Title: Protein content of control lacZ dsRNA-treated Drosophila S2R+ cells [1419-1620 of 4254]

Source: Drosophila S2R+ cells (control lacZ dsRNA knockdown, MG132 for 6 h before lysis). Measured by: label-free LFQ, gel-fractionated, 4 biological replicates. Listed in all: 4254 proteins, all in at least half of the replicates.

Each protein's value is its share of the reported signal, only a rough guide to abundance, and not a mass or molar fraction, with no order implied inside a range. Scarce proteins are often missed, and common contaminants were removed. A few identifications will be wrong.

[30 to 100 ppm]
ATP-dependent chromatin assembly factor large subunit (Acf1); Alpha-actinin, sarcomeric (Actn); Alanine--tRNA ligase, mitochondrial (AlaRS-m); NIF3-like protein 1 (anon-35F/36A); UBX domain-containing protein 4 (anon-WO0172774.24); ADP-ribosylation factor-like protein 8 (Arl8); Autophagy-related 9, isoform A (Atg9); Brahma associated protein 170kD (Bap170); Ubiquitin-conjugating enzyme E2 N (ben); CG5885, isoform A (BEST:CK01296); IP10750p (betaG); Mitochondrial import inner membrane translocase subunit Tim16 (blp); Integrator complex assembly factor Brat1 (Brat1); Bub3, isoform A (Bub3); Bub1-related kinase (BubR1); Aldose 1-epimerase (CG10467-RA); Mitochondrial import inner membrane translocase subunit TIM44 (CG11779-RB); Histone PARylation factor 1-like (CG1218); CG12909 protein (CG12909); Dodecenoyl-CoA delta-isomerase (CG13890); Protein OPI10 homolog (CG13926); CG1518, isoform A (CG1518); Uncharacterized protein, isoform C (CG15187); CG1677, isoform A (CG1677-RA); VWFA and cache domain-containing protein CG16868 (CG16868); CG1718, isoform D (CG1718); GH28815p (CG18238); CG2246, isoform D (CG2246-RB); Uncharacterized protein, isoform C (CG32425).
Uncharacterized protein, isoform A (CG32576); GH17623p (CG3364); CG3529, isoform C (CG3529); Phospholipid-transporting ATPase (CG42321); Pescadillo homolog (CG4364); Carboxypeptidase (CG4572-RC); ATP-dependent Clp protease proteolytic subunit (CG5045); Armadillo repeat-containing protein 6 homolog (CG5721); CG5991, isoform A (CG5991); J domain-containing protein CG6693 (CG6693); CG6767, isoform A (CG6767); Uncharacterized protein CG7065 (CG7065); FI06485p (CG7090); CG7518, isoform G (CG7518); Dehydrogenase/reductase SDR family protein 7-like (CG7601); CG7737, isoform A (CG7737); Receptor expression-enhancing protein (CG8331-RB); Probable phosphorylase b kinase regulatory subunit beta (CG8475); CG8525, isoform A (CG8525); Zinc finger CCCH domain-containing protein 15 homolog (CG8635); ATP-dependent RNA helicase (cg9143); 26S proteasome non-ATPase regulatory subunit 9 (CG9588); Elongation of very long chain fatty acids protein (CG9798); CLIP-associating protein (chb); Canoe, isoform E (cno); Conserved oligomeric Golgi complex subunit 2 (Cog2); Coenzyme Q8 (Coq8); COP9 signalosome complex subunit 5 (CSN5); CTP synthase (Ctps).
Cullin 3, isoform C (Cul3); Dishevelled associated activator of morphogenesis, isoform A (DAAM); m7GpppX diphosphatase (Dcps); ATP-dependent RNA helicase Ddx1 (Ddx1); Dihydroxyacetone phosphate acyltransferase, isoform A (Dhap-at); DISCO interacting protein 2, isoform C (DIP2); CG6509, isoform D (Dlg5); LD41978p (Dmel\CG11964); RE59932p (Dmel\CG12121); CG14434-PA (Dmel\CG14434); GEO04055p1 (Dmel\CG15012); CG15717-PA (Dmel\CG15717); LD44914p (Dmel\CG1635); IP11040p (Dmel\CG18547); RE50040p (Dmel\CG5510); Protein VAC14 homolog (Dmel\CG5608); RE28271p (Dmel\CG5726); GH19483p (Dmel\CG9581); Protein MEMO1 (dMEMO); DNA ligase 1 (DNAlig1); Helicase domino (dom); EG:133E12.4 protein (east); eIF2B-gamma (eIF2B-gamma); Eukaryotic translation initiation factor 6 (eIF6); Endophilin B (EndoB); Exo84 ortholog, isoform A (Exo84); Fasciclin-1 (Fas1); Fructose-1,6-bisphosphatase, isoform C (fbp); Ferritin heavy chain (Fer1HCH).
Frazzled, isoform C (fra); Homeotic protein female sterile (fs(1)h); G protein alpha i subunit (Galphai); G protein alpha o subunit (Galphao); Tubulin gamma-1 chain (gammaTub23C); Gigas, isoform B (gig); Galactosylgalactosylxylosylprotein 3-beta-glucuronosyltransferase I (GlcAT-I); Golgi complex-localized glycoprotein 1, isoform A (Glg1); Mannose-1-phosphate guanylyltransferase regulatory subunit alpha (Gmppa); Probable glucosamine 6-phosphate N-acetyltransferase (Gnpnat); Zinc finger protein hangover (hang); Protein hook (hook); FI06908p (HP1b); Aconitate hydratase (Irp-1B); Mediator of RNA polymerase II transcription subunit 12 (kto); Probable ATP-dependent RNA helicase kurz (kz); ATP synthase, isoform A (l(2)06225); Lethal (2) k09913, isoform G (l(2)k09913); LD33094p (Liprin-alpha); Regulator of G-protein signaling loco (loco); Lipin, isoform C (Lpin); Liquid facets, isoform G (lqf); U6 snRNA-associated Sm-like protein LSm1 (LSm1); Nuclear receptor-binding protein homolog (Madm); RNA helicase (mahe); MAP kinase-activated protein kinase 2 (MAPk-Ak2); Probable methylcrotonoyl-CoA carboxylase beta chain, mitochondrial (Mccc2); Mediator of RNA polymerase II transcription subunit 17 (MED17); Elongation factor Ts, mitochondrial (mEFTs).
RING-type E3 ubiquitin transferase (mib2); LD43724p (Mink); Histone acetyltransferase MOF (mof); GH07821p (mRpS22); S-methyl-5'-thioadenosine phosphorylase (Mtap); Single-stranded DNA-binding protein, mitochondrial (mtSSB); FI23547p1 (mus201); Nucleoporin Ndc1 (Ndc1); Negative elongation factor B (NELF-B); LD31822p (Nepl3); GH12715p (Nmda1); Splicing factor 3A subunit 3 (noi); Nuclear pore protein (Nup93-2); Guanylate kinase (oya); Mitogen-activated protein kinase p38b (p38b); AT03104p (Pacs); Platelet-activating factor acetylhydrolase IB subunit beta homolog (Paf-AHalpha); PAN2-PAN3 deadenylation complex catalytic subunit PAN2 (PAN2); LD29223p (par-6); Protein associated with topo II related-1, isoform A (Patr-1); Peroxin 14 (Pex14); Probable prefoldin subunit 6 (Pfdn6); Phosducin-like protein 2 (PhLP2); Pi3K21B, isoform B (Pi3K21B); Phosphatidylinositol glycan anchor biosynthesis class T (PIG-T); cAMP-dependent protein kinase catalytic subunit 1 (Pka-C1); Phosphomannomutase 45A (Pmm45A); PP2A-B, isoform C (PP2A-B); Bifunctional phosphopantetheine adenylyltransferase-Dephospho-CoA kinase (Ppat-Dpck).
Serine/threonine-protein phosphatase 6 catalytic subunit (PpV); RNA helicase (Prp16); LD24714p (Prp40); Probable ATP-dependent RNA helicase DDX46 (Prp5); Peroxiredoxin-5 (Prx5); ATP-dependent RNA helicase DDX47 (pths); Rab3 GTPase-activating protein catalytic subunit (Rab3GAP1); Geranylgeranyl transferase type-2 subunit alpha (RabGGTa); Raptor, isoform B (raptor); Putative riboflavin kinase (Rfk); Rho GTPase-activating protein 68F (RhoGAP68F); Chaperone Ric-8 (ric8a); Ribose-5-phosphate isomerase, isoform B (Rpi); Small ribosomal subunit protein eS26 (RpS26); Rudhira, isoform C (rudhira); FI21236p1 (rump); Ribosomal protein S6 kinase (S6k); Synapse-associated protein of 47 kDa (Sap47); SET domain binding factor, isoform B (Sbf); Nuclear RNA export factor 1 (sbr); SREBP cleavage activating protein (SCAP); EG:34F3.8 protein (Sec22); Protein seele (sel); Thioredoxin reductase-like selenoprotein T homolog CG3887 (SelT); Actin-histidine N-methyltransferase (Setd3); Shattered (shtd); Sarcolemmal membrane-associated protein (Slmap); Small nuclear ribonucleoprotein-associated protein B (SmB); Probable small nuclear ribonucleoprotein E (SmE).
Protein-lysine N-methyltransferase SMYD4 (Smyd4-4); U1 small nuclear ribonucleoprotein A (snf); Protein strawberry notch (sno); U1 small nuclear ribonucleoprotein 70 kDa (snRNP-U1-70K); FI18193p1 (spdi); LD29830p (Srp54); Neuropathy target esterase sws (sws); Transcription initiation factor TFIID subunit 1 (Taf1); TBC1 domain family member 15 (Tbc1d15-17); FI18705p1 (tmod); tRNA (uracil(54)-C(5))-methyltransferase (Trmt2a); Translocation protein 1, isoform D (Trp1); poly(A)-specific ribonuclease (twin); Protein phosphatase PP2A 55 kDa regulatory subunit (tws); E3 ubiquitin-protein ligase Ubr3 (Ubr3); Unextended protein (uex); Ubiquitin fusion degradation protein 1 homolog (Ufd1); Ubiquitin-fold modifier 1 (Ufm1); GM04645p (Ugt302C1); RING finger protein unkempt (unk); Vacuolar protein sorting 20, isoform A (Vps20); Vacuolar protein-sorting-associated protein 25 (Vps25); LD45836p (Vps37B); Vacuolar protein sorting-associated protein 45 (Vps45); Serine/arginine-rich splicing factor x16 (x16); FI04011p (XRCC1); Ubiquitin thioesterase Otu1 (Yod1); Coat protein (Coatomer) zeta, isoform A (zetaCOP).